CAMK2A, calcium/calmodulin dependent protein kinase II alpha in Sus scrofa

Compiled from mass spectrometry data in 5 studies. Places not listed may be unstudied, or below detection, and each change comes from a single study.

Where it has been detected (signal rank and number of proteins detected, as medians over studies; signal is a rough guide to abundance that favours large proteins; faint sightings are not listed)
caudate nucleus	#80 of 5100 (1 study)
cerebral cortex	#180 of 4600 (1 study)
longissimus dorsi muscle	#990 of 5100 (1 study)
skeletal muscle	#490 of 780 (1 study)
skeletal muscle	#960 of 3000 (1 study)
left atrium	#3500 of 5200 (1 study)

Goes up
6 months vs 0 months old, large-body Lijiang pigs, in longissimus dorsi muscle of large-body Lijiang pigs: 2.1× (n=3)
6 months vs 0 months old, small-body Lijiang pigs, in longissimus dorsi muscle of small-body Lijiang pigs: 1.9× (n=3)